# Cacng4 Voltage-dependent calcium channel gamma-4 subunit in Mus musculus

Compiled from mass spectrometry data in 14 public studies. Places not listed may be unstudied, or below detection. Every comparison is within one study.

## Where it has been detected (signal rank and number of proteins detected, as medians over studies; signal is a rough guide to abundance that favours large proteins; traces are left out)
* striatum  no. 3600 of 6500 (5 studies, 2600 to 5200)
* primary neurons  no. 4300 of 9200 (1 study)
* brain  no. 3800 of 6700 (2 studies, 3000 to 4600)
* hypothalamus  no. 4200 of 6600 (2 studies, 3800 to 4600)
* retina  no. 4400 of 7300 (1 study)
* thalamus  no. 5000 of 8800 (1 study)

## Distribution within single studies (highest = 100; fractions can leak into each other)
* striatum 100, septum 74, tectum 73, frontal cortex 60, down to hippocampus 26

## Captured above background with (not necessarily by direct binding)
* PSD95 intrabody-TurboID vs control TurboID, wild-type mice, 1 month — biotinylated proteins captured from hippocampal CA1 pyramidal neurons of mice — 6.4× (n=4)
* PSD95 intrabody-TurboID vs control TurboID, AppNL-G-F mice, 1 month — biotinylated proteins captured from hippocampal CA1 pyramidal neurons of mice — quantified only in APP 1m PSD95 (n=4)
* PSD95 intrabody-TurboID vs control TurboID, AppNL-G-F mice, 6 months — biotinylated proteins captured from hippocampal CA1 pyramidal neurons of mice — 7.2× (n=4)

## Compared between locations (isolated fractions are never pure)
* cerebellum vs frontal cortex — Mus musculus — 2.2× lower (n=8)

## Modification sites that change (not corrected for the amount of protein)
* S228+Y230 phosphorylation (Q9JJV4): TrkC D240A;D242A knock-in vs wild type — cortex of 4-6 week-old mice — 1.4× lower (n=4)
* S259 phosphorylation (Q9JJV4): pilocarpine-induced status epilepticus vs mock treatment, both 24 h after, diazepam given to both — hippocampus of adult male C57BL/6N mice — 2× lower (n=4)